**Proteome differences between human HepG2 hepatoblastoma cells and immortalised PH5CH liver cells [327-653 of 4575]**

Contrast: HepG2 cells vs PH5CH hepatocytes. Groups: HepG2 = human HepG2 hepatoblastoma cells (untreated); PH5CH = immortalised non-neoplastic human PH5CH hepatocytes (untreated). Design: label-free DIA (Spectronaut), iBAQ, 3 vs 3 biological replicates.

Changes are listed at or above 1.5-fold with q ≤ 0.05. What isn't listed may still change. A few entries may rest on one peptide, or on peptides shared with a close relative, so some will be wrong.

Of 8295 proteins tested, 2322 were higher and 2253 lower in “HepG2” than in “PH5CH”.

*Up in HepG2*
CAMSAP3 Calmodulin-regulated spectrin-associated protein 3: 19x, 3/3 agree
GK Glycerol kinase: 19x, 3/3 agree
ALDH1L1 Cytosolic 10-formyltetrahydrofolate dehydrogenase: 18x, 3/3 agree
ACY1 Aminoacylase-1: 18x, 3/3 agree
QPRT Nicotinate-nucleotide pyrophosphorylase [carboxylating]: 17x, 3/3 agree
ITPKA Inositol-trisphosphate 3-kinase A: 17x, 3/3 agree
EMILIN1 EMILIN-1: 17x, 3/3 agree
GPT2 Alanine aminotransferase 2: 17x, 3/3 agree
SMIM1 Small integral membrane protein 1: 16x, 3/3 agree
ACADSB Short/branched chain specific acyl-CoA dehydrogenase, mitochondrial: 16x, 3/3 agree
ABTB2 Ankyrin repeat and BTB/POZ domain-containing protein 2: 16x, 3/3 agree
ARSB Arylsulfatase B: 16x, 3/3 agree
MAOA Amine oxidase [flavin-containing] A: 16x, 3/3 agree
GLRX Glutaredoxin-1: 16x, 3/3 agree
TMEM181 Transmembrane protein 181: 16x, 3/3 agree
PGPEP1 Pyroglutamyl-peptidase 1: 16x, 3/3 agree
FTCD Formimidoyltransferase-cyclodeaminase: 16x, 3/3 agree
MDM2 E3 ubiquitin-protein ligase Mdm2: 15x, 3/3 agree
GMFG Glia maturation factor gamma: 15x, 2/2 agree
STK26 Serine/threonine-protein kinase 26: 15x, 3/3 agree
DHRS4 Dehydrogenase/reductase SDR family member 4: 15x, 3/3 agree
MVB12B Multivesicular body subunit 12B: 15x, 3/3 agree
COLGALT2 Procollagen galactosyltransferase 2: 15x, 3/3 agree
ZNF219 Zinc finger protein 219: 15x, 3/3 agree
FDXR NADPH:adrenodoxin oxidoreductase, mitochondrial: 15x, 3/3 agree
DCXR L-xylulose reductase: 15x, 3/3 agree
CPN1 Carboxypeptidase N catalytic chain: 15x, 3/3 agree
FGFR3 Fibroblast growth factor receptor 3: 15x, 3/3 agree
TXNIP Thioredoxin-interacting protein: 15x, 3/3 agree
EIF1AY Eukaryotic translation initiation factor 1A, Y-chromosomal: 14x, 3/3 agree
TMT1B Thiol S-methyltransferase TMT1B: 14x, 3/3 agree
HNF1A Hepatocyte nuclear factor 1-alpha: 14x, 3/3 agree
GNG5 Guanine nucleotide-binding protein G(I)/G(S)/G(O) subunit gamma-5: 14x, 3/3 agree
RNASET2 Ribonuclease T2: 14x, 3/3 agree
NUDT8 Mitochondrial coenzyme A diphosphatase NUDT8: 14x, 3/3 agree
EDEM2 ER degradation-enhancing alpha-mannosidase-like protein 2: 14x, 3/3 agree
ALDH1B1 Aldehyde dehydrogenase X, mitochondrial: 14x, 3/3 agree
DHRS3 Short-chain dehydrogenase/reductase 3: 14x, 3/3 agree
ACSS1 Acetyl-coenzyme A synthetase 2-like, mitochondrial: 14x, 3/3 agree
TRPC4AP Short transient receptor potential channel 4-associated protein: 13x, 3/3 agree
ACOT1 Acyl-coenzyme A thioesterase 1: 13x, 3/3 agree
CRIP1 Cysteine-rich protein 1: 13x, 3/3 agree
ZBED1 E3 SUMO-protein ligase ZBED1: 13x, 3/3 agree
RGN Regucalcin: 13x, 3/3 agree
NOP9 Nucleolar protein 9: 13x, 3/3 agree
ALDH4A1 Delta-1-pyrroline-5-carboxylate dehydrogenase, mitochondrial: 13x, 3/3 agree
ASL Argininosuccinate lyase: 13x, 3/3 agree
ALDH2 Aldehyde dehydrogenase, mitochondrial: 13x, 3/3 agree
ALDH1A3 Retinaldehyde dehydrogenase 3: 13x, 3/3 agree
ALDH1A2 Retinal dehydrogenase 2: 13x, 3/3 agree
GLUD1 Glutamate dehydrogenase 1, mitochondrial: 13x, 3/3 agree
SLC2A8 Solute carrier family 2, facilitated glucose transporter member 8: 13x, 3/3 agree
CASP10 Caspase-10: 12x, 3/3 agree
RBP1 Retinol-binding protein 1: 12x, 3/3 agree
BOK Bcl-2-related ovarian killer protein: 12x, 3/3 agree
GPC6 Glypican-6: 12x, 3/3 agree
D2HGDH D-2-hydroxyglutarate dehydrogenase, mitochondrial: 12x, 3/3 agree
NDUFV3 NADH dehydrogenase [ubiquinone] flavoprotein 3, mitochondrial: 12x, 3/3 agree
COQ5 2-methoxy-6-polyprenyl-1,4-benzoquinol methylase, mitochondrial: 12x, 3/3 agree
CHPT1 Cholinephosphotransferase 1: 12x, 3/3 agree
EML4 Echinoderm microtubule-associated protein-like 4: 12x, 3/3 agree
KIAA1217 Sickle tail protein homolog: 11x, 3/3 agree
SNTB1 Beta-1-syntrophin: 11x, 3/3 agree
RASSF4 Ras association domain-containing protein 4: 11x, 3/3 agree
PLXNB1 Plexin-B1: 11x, 3/3 agree
AK3 GTP:AMP phosphotransferase AK3, mitochondrial: 11x, 3/3 agree
ZCCHC3 Zinc finger CCHC domain-containing protein 3: 11x, 3/3 agree
FARP1 FERM, ARHGEF and pleckstrin domain-containing protein 1: 11x, 3/3 agree
DOCK4 Dedicator of cytokinesis protein 4: 11x, 3/3 agree
ITGA2 Integrin alpha-2: 11x, 3/3 agree
GSTM4 Glutathione S-transferase Mu 4: 11x, 2/2 agree
MYO5B Unconventional myosin-Vb: 11x, 3/3 agree
CHTF18 Chromosome transmission fidelity protein 18 homolog: 11x, 3/3 agree
GDAP1 Ganglioside-induced differentiation-associated protein 1: 11x, 3/3 agree
FN3K Fructosamine-3-kinase: 11x, 3/3 agree
MTUS1 Microtubule-associated tumor suppressor 1: 11x, 3/3 agree
CAT Catalase: 10x, 3/3 agree
SLC1A4 Neutral amino acid transporter A: 10x, 3/3 agree
ZFPM1 Zinc finger protein ZFPM1: 10x, 3/3 agree
CPPED1 Serine/threonine-protein phosphatase CPPED1: 10x, 3/3 agree
UGDH UDP-glucose 6-dehydrogenase: 10x, 3/3 agree
CENPP Centromere protein P: 10x, 3/3 agree

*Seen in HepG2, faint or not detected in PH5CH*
HSP90AA5P Putative heat shock protein HSP 90-alpha A5: 3/3 replicates
NFATC2 Nuclear factor of activated T-cells, cytoplasmic 2: 3/3 replicates
GBP2 Guanylate-binding protein 2: 3/3 replicates
ETFRF1 Electron transfer flavoprotein regulatory factor 1: 3/3 replicates
MLXIPL Carbohydrate-responsive element-binding protein: 3/3 replicates
FZD5 Frizzled-5: 3/3 replicates
UGT2B28 UDP-glucuronosyltransferase 2B28: 3/3 replicates
SPRY1 Protein sprouty homolog 1: 3/3 replicates
KANK4 KN motif and ankyrin repeat domain-containing protein 4: 3/3 replicates
WASF3 Actin-binding protein WASF3: 3/3 replicates
UGT2B7 UDP-glucuronosyltransferase 2B7: 3/3 replicates
SLC22A3 Solute carrier family 22 member 3: 3/3 replicates
LGALS7 Galectin-7: 3/3 replicates
FAM174A Membrane protein FAM174A: 3/3 replicates
PROM1 Prominin-1: 3/3 replicates
FBXL8 F-box/LRR-repeat protein 8: 3/3 replicates
NPM2 Nucleoplasmin-2: 3/3 replicates
ANXA9 Annexin A9: 3/3 replicates
ADGRG1 Adhesion G-protein coupled receptor G1: 3/3 replicates
BHLHA15 Class A basic helix-loop-helix protein 15: 3/3 replicates
CKMT1A Creatine kinase U-type, mitochondrial: 3/3 replicates
CREB3L2 Cyclic AMP-responsive element-binding protein 3-like protein 2: 3/3 replicates
DQX1 ATP-dependent RNA helicase homolog DQX1: 3/3 replicates
SPP1 Osteopontin: 3/3 replicates
NOS1AP Carboxyl-terminal PDZ ligand of neuronal nitric oxide synthase protein: 3/3 replicates
G6PC3 Glucose-6-phosphatase 3: 3/3 replicates
MT-CO1 Cytochrome c oxidase subunit 1: 3/3 replicates
TSPAN4 Tetraspanin-4: 3/3 replicates
KLB Beta-klotho: 3/3 replicates
PASD1 Circadian clock protein PASD1: 3/3 replicates
DGKK Diacylglycerol kinase kappa: 3/3 replicates
AZGP1 Zinc-alpha-2-glycoprotein: 3/3 replicates
GJB1 Gap junction beta-1 protein: 3/3 replicates
S100A12 Protein S100-A12: 3/3 replicates
OAF Out at first protein homolog: 3/3 replicates
GCH1 GTP cyclohydrolase 1: 3/3 replicates
FXYD2 Sodium/potassium-transporting ATPase subunit gamma: 3/3 replicates
PROC Vitamin K-dependent protein C: 3/3 replicates
TMEM135 Transmembrane protein 135: 3/3 replicates
RCOR2 REST corepressor 2: 3/3 replicates
KLHL14 Kelch-like protein 14: 3/3 replicates
SEMA4G Semaphorin-4G: 3/3 replicates
ITIH5 Inter-alpha-trypsin inhibitor heavy chain H5: 3/3 replicates
GNAZ Guanine nucleotide-binding protein G(z) subunit alpha: 3/3 replicates
CMTM8 CKLF-like MARVEL transmembrane domain-containing protein 8: 3/3 replicates
ABCA1 Phospholipid-transporting ATPase ABCA1: 3/3 replicates
TJP3 Tight junction protein ZO-3: 3/3 replicates
SLC38A5 Sodium-coupled neutral amino acid transporter 5: 3/3 replicates
HEPACAM Hepatic and glial cell adhesion molecule: 3/3 replicates
FBXL15 F-box/LRR-repeat protein 15: 3/3 replicates
INHBE Inhibin beta E chain: 3/3 replicates
CYP1A1 Cytochrome P450 1A1: 3/3 replicates
SLC13A5 Na(+)/citrate cotransporter: 3/3 replicates
HPN Serine protease hepsin: 3/3 replicates
DIPK1A Divergent protein kinase domain 1A: 3/3 replicates
RNASE4 Ribonuclease 4: 3/3 replicates
SLC39A3 Zinc transporter ZIP3: 3/3 replicates
SYTL1 Synaptotagmin-like protein 1: 3/3 replicates
C4B Complement C4-B: 3/3 replicates
DIAPH2 Protein diaphanous homolog 2: 3/3 replicates
RNF128 E3 ubiquitin-protein ligase RNF128: 3/3 replicates
MYO15B Unconventional myosin-XVB: 3/3 replicates
PEMT Phosphatidylethanolamine N-methyltransferase: 3/3 replicates
CLDN4 Claudin-4: 3/3 replicates
C11orf52 Uncharacterized protein C11orf52: 3/3 replicates
NDUFAF8 NADH dehydrogenase [ubiquinone] 1 alpha subcomplex assembly factor 8: 3/3 replicates
ADAP1 Arf-GAP with dual PH domain-containing protein 1: 3/3 replicates
CXCL16 C-X-C motif chemokine 16: 3/3 replicates
COBL Protein cordon-bleu: 3/3 replicates
RAB17 Ras-related protein Rab-17: 3/3 replicates
PRSS48 Serine protease 48: 3/3 replicates
RAB42 Ras-related protein Rab-42: 3/3 replicates
CPLX1 Complexin-1: 3/3 replicates
CEBPZOS Protein CEBPZOS: 3/3 replicates
LIME1 Lck-interacting transmembrane adapter 1: 3/3 replicates
LIPT2 Octanoyl-[acyl-carrier-protein]:protein N-octanoyltransferase LIPT2, mitochondrial: 3/3 replicates
SLC2A4 Solute carrier family 2, facilitated glucose transporter member 4: 3/3 replicates
SLC35A3 UDP-N-acetylglucosamine transporter: 3/3 replicates
HHEX Hematopoietically-expressed homeobox protein HHEX: 3/3 replicates
C4BPB C4b-binding protein beta chain: 3/3 replicates
BCAS1 Breast carcinoma-amplified sequence 1: 3/3 replicates
SERPINI1 Neuroserpin: 3/3 replicates

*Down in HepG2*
DUSP23 Dual specificity protein phosphatase 23: 20x, 3/3 agree
HDAC7 Histone deacetylase 7: 20x, 3/3 agree
R3HCC1L Coiled-coil domain-containing protein R3HCC1L: 20x, 3/3 agree
BIN1 Myc box-dependent-interacting protein 1: 20x, 3/3 agree
ETV3 ETS translocation variant 3: 19x, 3/3 agree
PTGFRN Prostaglandin F2 receptor negative regulator: 19x, 3/3 agree
CUEDC2 CUE domain-containing protein 2: 19x, 3/3 agree
VAMP4 Vesicle-associated membrane protein 4: 19x, 2/2 agree
SLC44A2 Choline transporter-like protein 2: 19x, 3/3 agree
MID1 E3 ubiquitin-protein ligase Midline-1: 19x, 3/3 agree
HLA-B HLA class I histocompatibility antigen, B alpha chain: 18x, 3/3 agree
UBE2S Ubiquitin-conjugating enzyme E2 S: 18x, 3/3 agree
DLG5 Disks large homolog 5: 18x, 3/3 agree
MXRA7 Matrix-remodeling-associated protein 7: 18x, 2/2 agree
MAP7 Ensconsin: 18x, 2/2 agree
MYL9 Myosin regulatory light polypeptide 9: 17x, 3/3 agree
SMTN Smoothelin: 17x, 3/3 agree
CD47 Leukocyte surface antigen CD47: 16x, 3/3 agree
KNSTRN Small kinetochore-associated protein: 16x, 3/3 agree
WDR76 WD repeat-containing protein 76: 16x, 2/2 agree
ANLN Anillin: 16x, 3/3 agree
S100A10 Protein S100-A10: 15x, 3/3 agree
PDLIM4 PDZ and LIM domain protein 4: 15x, 3/3 agree
CD9 CD9 antigen: 15x, 3/3 agree
FAM111A Serine protease FAM111A: 15x, 2/2 agree
SYNGR1 Synaptogyrin-1: 14x, 2/2 agree
FZD6 Frizzled-6: 14x, 2/2 agree
RBMS2 RNA-binding motif, single-stranded-interacting protein 2: 14x, 3/3 agree
BCAR3 Breast cancer anti-estrogen resistance protein 3: 14x, 2/2 agree
SNUPN Snurportin-1: 14x, 3/3 agree
KIF14 Kinesin-like protein KIF14: 14x, 3/3 agree
TUFT1 Tuftelin: 14x, 3/3 agree
MICAL2 [F-actin]-monooxygenase MICAL2: 14x, 3/3 agree
PLEKHA2 Pleckstrin homology domain-containing family A member 2: 14x, 3/3 agree
TPM2 Tropomyosin beta chain: 13x, 3/3 agree
PSRC1 Proline/serine-rich coiled-coil protein 1: 13x, 3/3 agree
FOSL2 Fos-related antigen 2: 13x, 3/3 agree
BCL2L12 Bcl-2-like protein 12: 13x, 2/2 agree
FMNL3 Formin-like protein 3: 13x, 2/2 agree
KIF23 Kinesin-like protein KIF23: 13x, 3/3 agree
DYNC2H1 Cytoplasmic dynein 2 heavy chain 1: 13x, 2/2 agree
EPHB2 Ephrin type-B receptor 2: 13x, 3/3 agree
ICE2 Little elongation complex subunit 2: 13x, 3/3 agree
RAP1GAP2 Rap1 GTPase-activating protein 2: 13x, 2/2 agree
SPC24 Kinetochore protein Spc24: 13x, 3/3 agree
NUF2 Kinetochore protein Nuf2: 13x, 3/3 agree
ARHGAP11A Rho GTPase-activating protein 11A: 13x, 3/3 agree
COMMD8 COMM domain-containing protein 8: 13x, 3/3 agree
CDKN2A Cyclin-dependent kinase inhibitor 2A: 12x, 3/3 agree
ERCC6 Chimeric ERCC6-PGBD3 protein: 12x, 3/3 agree
MYL6B Myosin light chain 6B: 12x, 3/3 agree
NUDT1 Oxidized purine nucleoside triphosphate hydrolase: 12x, 3/3 agree
ADGRE5 Adhesion G protein-coupled receptor E5: 12x, 3/3 agree
FRMD6 FERM domain-containing protein 6: 12x, 2/2 agree
IGFBP3 Insulin-like growth factor-binding protein 3: 12x, 2/2 agree
PHLDA2 Pleckstrin homology-like domain family A member 2: 12x, 3/3 agree
ENTR1 Endosome-associated-trafficking regulator 1: 12x, 3/3 agree
PFKM ATP-dependent 6-phosphofructokinase, muscle type: 12x, 3/3 agree
NDC80 Kinetochore protein NDC80 homolog: 12x, 3/3 agree
NCS1 Neuronal calcium sensor 1: 12x, 2/2 agree
TPM1 Tropomyosin alpha-1 chain: 12x, 3/3 agree
PEX19 Peroxisomal biogenesis factor 19: 11x, 3/3 agree
S100A4 Protein S100-A4: 11x, 3/3 agree
CENPN Centromere protein N: 11x, 3/3 agree
BTN3A3 Butyrophilin subfamily 3 member A3: 11x, 3/3 agree
OPTN Optineurin: 11x, 3/3 agree
TACC3 Transforming acidic coiled-coil-containing protein 3: 11x, 3/3 agree
TRIM16 Tripartite motif-containing protein 16: 11x, 3/3 agree
EVI5L EVI5-like protein: 11x, 3/3 agree
BOLA1 BolA-like protein 1: 11x, 2/2 agree
GLI3 Transcriptional activator GLI3: 11x, 2/2 agree
RIPK2 Receptor-interacting serine/threonine-protein kinase 2: 11x, 3/3 agree
C12orf57 Protein C10: 11x, 3/3 agree
ALCAM CD166 antigen: 11x, 3/3 agree
MLPH Melanophilin: 11x, 3/3 agree
CUEDC1 CUE domain-containing protein 1: 11x, 3/3 agree
PPP1R18 Phostensin: 10x, 3/3 agree
POMP Proteasome maturation protein: 10x, 3/3 agree
CDR2L Cerebellar degeneration-related protein 2-like: 10x, 3/3 agree
TANC1 Protein TANC1: 10x, 3/3 agree
JUN Transcription factor Jun: 10x, 3/3 agree
DIAPH3 Protein diaphanous homolog 3: 10x, 3/3 agree

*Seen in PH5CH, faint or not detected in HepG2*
PNMA2 Paraneoplastic antigen Ma2: 3/3 replicates
ANXA8L1 Annexin A8-like protein 1: 3/3 replicates
IFIT3 Interferon-induced protein with tetratricopeptide repeats 3: 3/3 replicates
CD99L2 CD99 antigen-like protein 2: 3/3 replicates
TSPAN15 Tetraspanin-15: 3/3 replicates
CAV2 Caveolin-2: 3/3 replicates
RNF11 RING finger protein 11: 3/3 replicates
LAPTM4B Lysosomal-associated transmembrane protein 4B: 3/3 replicates
MMP24OS Protein MMP24OS: 3/3 replicates
TMEM119 Transmembrane protein 119: 3/3 replicates
NOVA2 RNA-binding protein Nova-2: 3/3 replicates
SYTL4 Synaptotagmin-like protein 4: 3/3 replicates
CD70 CD70 antigen: 3/3 replicates
HPSE Heparanase: 3/3 replicates
CNRIP1 CB1 cannabinoid receptor-interacting protein 1: 3/3 replicates
REC8 Meiotic recombination protein REC8 homolog: 3/3 replicates
GDF6 Growth/differentiation factor 6: 3/3 replicates
CHIC2 Cysteine-rich hydrophobic domain-containing protein 2: 3/3 replicates
AMIGO2 Amphoterin-induced protein 2: 3/3 replicates
C2orf76 UPF0538 protein C2orf76: 3/3 replicates
DUSP14 Dual specificity protein phosphatase 14: 3/3 replicates
WDR54 WD repeat-containing protein 54: 3/3 replicates
PTGES Prostaglandin E synthase: 3/3 replicates
TPBG Trophoblast glycoprotein: 3/3 replicates
PLEK2 Pleckstrin-2: 3/3 replicates
MITF Microphthalmia-associated transcription factor: 3/3 replicates
ARL4C ADP-ribosylation factor-like protein 4C: 3/3 replicates
NRK Nik-related protein kinase: 3/3 replicates
REX1BD Required for excision 1-B domain-containing protein: 3/3 replicates
TBC1D25 TBC1 domain family member 25: 3/3 replicates
ARHGAP31 Rho GTPase-activating protein 31: 3/3 replicates
PTPRJ Receptor-type tyrosine-protein phosphatase eta: 3/3 replicates
CHN1 N-chimaerin: 3/3 replicates
LBH Protein LBH: 3/3 replicates
WLS Protein wntless homolog: 3/3 replicates
P4HTM Transmembrane prolyl 4-hydroxylase: 3/3 replicates
ROR1 Inactive tyrosine-protein kinase transmembrane receptor ROR1: 3/3 replicates
GPSM2 G-protein-signaling modulator 2: 3/3 replicates
CAVIN3 Caveolae-associated protein 3: 3/3 replicates
FBLN7 Fibulin-7: 3/3 replicates
DYNLT2B Dynein light chain Tctex-type protein 2B: 3/3 replicates
ZNF34 Zinc finger protein 34: 3/3 replicates
PRELID3B PRELI domain containing protein 3B: 3/3 replicates
CDCP1 CUB domain-containing protein 1: 3/3 replicates
WNT5B Protein Wnt-5b: 3/3 replicates
OGFRL1 Opioid growth factor receptor-like protein 1: 3/3 replicates
CACNB3 Voltage-dependent L-type calcium channel subunit beta-3: 3/3 replicates
AMMECR1 Nuclear protein AMMECR1: 3/3 replicates
CDK14 Cyclin-dependent kinase 14: 3/3 replicates
DDX11L8 Putative ATP-dependent DNA helicase DDX11-like protein 8: 3/3 replicates
GPR39 G-protein coupled receptor 39: 3/3 replicates
HDGFL3 Hepatoma-derived growth factor-related protein 3: 3/3 replicates
TRAPPC6A Trafficking protein particle complex subunit 6A: 3/3 replicates
RHOD Rho-related GTP-binding protein RhoD: 3/3 replicates
UBE2E2 Ubiquitin-conjugating enzyme E2 E2: 3/3 replicates
TMEM40 Transmembrane protein 40: 3/3 replicates
ITGB3 Integrin beta-3: 3/3 replicates
MCUB Calcium uniporter regulatory subunit MCUb, mitochondrial: 3/3 replicates
FBXL19 F-box/LRR-repeat protein 19: 3/3 replicates
MGARP Protein MGARP: 3/3 replicates
ASB6 Ankyrin repeat and SOCS box protein 6: 3/3 replicates
CGAS Cyclic GMP-AMP synthase: 3/3 replicates
DOK1 Docking protein 1: 3/3 replicates
PLEKHG2 Pleckstrin homology domain-containing family G member 2: 3/3 replicates
GNB4 Guanine nucleotide-binding protein subunit beta-4: 3/3 replicates
PLPP2 Phospholipid phosphatase 2: 3/3 replicates
COPZ2 Coatomer subunit zeta-2: 3/3 replicates
HASPIN Serine/threonine-protein kinase haspin: 3/3 replicates
CPNE7 Copine-7: 3/3 replicates
GAS6 Growth arrest-specific protein 6: 3/3 replicates
FAM89A Protein FAM89A: 3/3 replicates
ADAMTS1 A disintegrin and metalloproteinase with thrombospondin motifs 1: 3/3 replicates
ID3 DNA-binding protein inhibitor ID-3: 3/3 replicates
S1PR3 Sphingosine 1-phosphate receptor 3: 3/3 replicates
MEX3B RNA-binding protein MEX3B: 3/3 replicates
ZNF22 Zinc finger protein 22: 3/3 replicates
ELK3 ETS domain-containing protein Elk-3: 3/3 replicates
LDOC1 Protein LDOC1: 3/3 replicates
ELK1 ETS domain-containing protein Elk-1: 3/3 replicates
MATN2 Matrilin-2: 3/3 replicates
F2RL1 Proteinase-activated receptor 2: 3/3 replicates